# Proteins captured with U1 snRNA from formaldehyde-crosslinked Arabidopsis thaliana seedlings

Fourteen-day-old Arabidopsis seedlings were crosslinked with formaldehyde. Nuclei were isolated and sheared, and the U1 snRNA was pulled down with a biotinylated antisense oligonucleotide. The comparison is against a lacZ antisense oligonucleotide, which should match no Arabidopsis RNA. U1 snRNP recognises the 5′ splice site early in spliceosome assembly and is also thought to act beyond splicing, for example in mRNA 3′-end processing.

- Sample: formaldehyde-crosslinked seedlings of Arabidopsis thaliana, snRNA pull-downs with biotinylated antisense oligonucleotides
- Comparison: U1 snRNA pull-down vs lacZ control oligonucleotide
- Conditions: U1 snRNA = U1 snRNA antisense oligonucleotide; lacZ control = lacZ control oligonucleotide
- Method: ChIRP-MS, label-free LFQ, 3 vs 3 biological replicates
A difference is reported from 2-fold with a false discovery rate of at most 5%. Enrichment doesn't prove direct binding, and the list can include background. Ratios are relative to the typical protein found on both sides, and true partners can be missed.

Of 172 proteins compared, 84 were enriched.

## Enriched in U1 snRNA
- Histone H4 (At1g07660) [P59259]  28×, 3/3 agree
- GTP-binding nuclear protein Ran-3 (RAN3/RAN2/RAN1) [Q8H156]  7.7×, 3/3 agree
- Eukaryotic initiation factor 4A-1 (EIF4A1/TIF4A-3) [P41376]  6.7×, 3/3 agree
- Phosphoglycerate kinase 3, cytosolic (PGK3) [Q9SAJ4]  6×, 3/3 agree
- Ubiquitin-ribosomal protein eL40y fusion protein (RPL40B/RPL40A/RUB2/…) [Q42202]  5.7×, 2/2 agree
- Stress-induced protein KIN2 (KIN2) [P31169]  5.6×, 3/3 agree
- Bifunctional enolase 2/transcriptional activator (ENO2) [P25696]  5.6×, 3/3 agree
- Actin-8 (ACT8/ACT2) [Q96293]  5.1×, 3/3 agree
- Monodehydroascorbate reductase 1, peroxisomal (MDAR1) [Q9LFA3]  5.1×, 2/2 agree
- Adenosylhomocysteinase 1 (SAHH1) [O23255]  4.9×, 3/3 agree
- Heat shock 70 kDa protein 1 (HSP70-1/HSP70-2/HSP70-4) [P22953]  4.5×, 3/3 agree
- 5-methyltetrahydropteroyltriglutamate--homocysteine methyltransferase 1 (MS1/MS2) [O50008]  4.4×, 3/3 agree
- Malate dehydrogenase 1, cytoplasmic (MDH1/MDH2) [P93819]  4.3×, 2/2 agree
- Heat shock protein 90-2 (HSP90-2/HSP90-3/HSP90-4) [P55737]  3.2×, 3/3 agree
- PYK10-binding protein 1 (PBP1/PBP2) [O04314]  3.2×, 3/3 agree
- 14-3-3-like protein G-BOX factor 14 lambda (GRF6) [P48349]  3.1×, 3/3 agree
- Nodulin-related protein 2 (At1g13930) [Q9XI93]  3×, 3/3 agree
- Fructose-bisphosphate aldolase 8, cytosolic (FBA8/FBA6) [Q9LF98]  2.8×, 3/3 agree

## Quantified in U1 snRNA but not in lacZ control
- Histone H2B.10 (At5g22880/At3g46030/At1g07790/…) [Q9FFC0]  3/3 replicates
- DEAD-box ATP-dependent RNA helicase 56 (RH56/RH15) [Q9LFN6]  3/3 replicates
- Pre-mRNA-processing-splicing factor 8A (PRP8A/PRP8B) [Q9SSD2]  3/3 replicates
- DExH-box ATP-dependent RNA helicase DExH12 (BRR2A) [Q9SYP1]  3/3 replicates
- Eukaryotic initiation factor 4A-III homolog (EIF4A3) [Q94A52]  3/3 replicates
- Nucleolin 1 (NUCL1) [Q9FVQ1]  3/3 replicates
- F17H15.1/F17H15.1 (At2g25970) [O82762]  3/3 replicates
- Spliceosome-associated protein 130 B (SAP130B/SAP130A) [P0DKL6]  3/3 replicates
- Nuclear protein-like (MSJ1.11) [Q9FMF9]  3/3 replicates
- Pre-mRNA-processing factor 19 homolog 2 (PRP19B) [O22785]  3/3 replicates
- 110 kDa U5 small nuclear ribonucleoprotein component CLO (CLO) [Q9LNC5]  3/3 replicates
- Apoptosis inhibitory protein 5 (API5) (At2g34040) [F4IGU7]  3/3 replicates
- Serine/arginine-rich splicing factor SC35 (SC35) [Q9FMG4]  3/3 replicates
- U1 small nuclear ribonucleoprotein A (U1A) [Q39244]  3/3 replicates
- Serine/arginine-rich SC35-like splicing factor SCL30A (SCL30A) [Q9LHP2]  3/3 replicates
- Tetratricopeptide repeat (TPR)-like superfamily protein (T32B20.g) [Q9LKU3]  3/3 replicates
- Glycine-rich RNA-binding protein RZ1A (RZ1A) [Q9LIN3]  3/3 replicates
- Cell division cycle 5-like protein (CDC5) [P92948]  3/3 replicates
- Protein TOPLESS (TPL) [Q94AI7]  3/3 replicates
- Serrate RNA effector molecule (SE) [Q9ZVD0]  3/3 replicates
- NAP1-related protein 1 (NRP1) [Q9CA59]  3/3 replicates
- Small nuclear ribonucleoprotein SmD3b (SMD3B) [Q9LM92]  3/3 replicates
- Pre-mRNA-processing factor 19 homolog 1 (PRP19A) [Q94BR4]  3/3 replicates
- RNA-binding (RRM/RBD/RNP motifs) family protein (HLP1) [Q9FM47]  3/3 replicates
- UBP1-associated protein 2C (UBA2C) [Q9LKA4]  3/3 replicates
- DEAD-box ATP-dependent RNA helicase 14 (RH14) [Q8H136]  3/3 replicates
- THO complex subunit 4B (ALY2) [Q8L719]  3/3 replicates
- Flowering locus K homology domain (FLK) [Q9SR13]  3/3 replicates
- Serine/arginine-rich-splicing factor SR34 (SR34) [O22315]  3/3 replicates
- Protein mago nashi homolog (MAGO) [O23676]  3/3 replicates
- S-adenosylmethionine synthase 3 (METK3) [Q9SJL8]  3/3 replicates
- P-loop containing nucleoside triphosphate hydrolases superfamily protein (EMB2765) [Q8L5Y4]  3/3 replicates
- U1 small nuclear ribonucleoprotein 70 kDa (RNU1) [Q42404]  3/3 replicates
- Histone H1.2 (At2g30620) [P26569]  3/3 replicates
- U2 small nuclear ribonucleoprotein A' (U2A') [P43333]  3/3 replicates
- Probable pre-mRNA-splicing factor ATP-dependent RNA helicase DEAH5 (At3g26560) [Q38953]  3/3 replicates
- DNA-directed RNA polymerase II subunit RPB1 (NRPB1) [P18616]  3/3 replicates
- Nuclear cap-binding protein subunit 1 (ABH1) [Q9SIU2]  3/3 replicates
- Peptidyl-prolyl cis-trans isomerase CYP18-4 (CYP18-4) [Q42406]  3/3 replicates
- Pre-mRNA-processing factor 39-1 (PRP39-1) [Q93ZR3]  3/3 replicates
- SNW/SKI-interacting protein (SKIP) [O80653]  3/3 replicates
- Probable splicing factor 3A subunit 1 (At1g14650) [Q8RXF1]  3/3 replicates
- At2g43770 (At2g43770) [O22826]  3/3 replicates
- Adenosine kinase 1 (ADK1/ADK2) [Q9SF85]  3/3 replicates
- THO complex subunit 4A (ALY1) [Q8L773]  3/3 replicates
- ATPase E1 (ATE1) [Q0WRA3]  3/3 replicates
- AT5g17440/K3M16_10 (LUC7B) [Q940U9]  3/3 replicates
- Putative transcription elongation factor SPT5 homolog 1 (At4g08350) [Q9STN3]  3/3 replicates
- SAP domain-containing protein (At4g39680) [O65655]  3/3 replicates
- Protein pleiotropic regulatory locus 1 (PRL1) [Q42384]  3/3 replicates
- Glutathione S-transferase F9 (GSTF9) [O80852]  3/3 replicates
- Protein argonaute 4 (AGO4) [Q9ZVD5]  3/3 replicates
- Crooked neck protein, putative / cell cycle protein (At5g41770) [F4JZX8]  3/3 replicates
- Small nuclear ribonucleoprotein G (F24K9.17) [Q9CAX7]  3/3 replicates
- RNA-binding KH domain-containing protein (At5g15270) [A0A1P8BBW1]  3/3 replicates
- KH domain-containing protein (At1g33680) [Q0WLY0]  3/3 replicates
- Sister chromatid cohesion protein PDS5 homolog A (PDS5A) [B6EUB3]  3/3 replicates
- Glutathione S-transferase F2 (GSTF2/GSTF3) [P46422]  3/3 replicates
- RNA recognition motif (RRM)-containing protein (At3g23900) [F4J5A9]  3/3 replicates
- DEK domain-containing chromatin-associated protein 3 (DEK3) [Q9SUA1]  3/3 replicates
- DEAD-box ATP-dependent RNA helicase 21 (RH21) [P93008]  3/3 replicates
- Pre-mRNA-splicing factor ATP-dependent RNA helicase DEAH1 (ESP3) [Q8VY00]  3/3 replicates
- S-adenosylmethionine synthase 4 (METK4) [Q9LUT2]  3/3 replicates
- Cell division control protein 48 homolog A (CDC48A/CDC48E/CDC48D) [P54609]  3/3 replicates
- Probable pre-mRNA-splicing factor ATP-dependent RNA helicase DEAH2 (At3g62310) [Q9LZQ9]  3/3 replicates
- Calmodulin-5 (CAM5/CAM6/CAM7/…) [Q682T9]  3/3 replicates

Proteins found with the U1 probe but not in the lacZ control span the wider spliceosome, including the U5 components PRP8A, BRR2A and CLO, the U2-associated SAP130, the PRP19 complex, the exon-junction proteins EIF4A3 and MAGO, SC35 and the U1 accessory factor LUC7B. Crosslinking keeps these transient partners attached, so the list is not limited to the U1 particle. Histones and abundant cytosolic enzymes such as enolase, phosphoglycerate kinase and HSP70 are also enriched, and these probably reflect chromatin and nonspecific background more than specific U1 binding.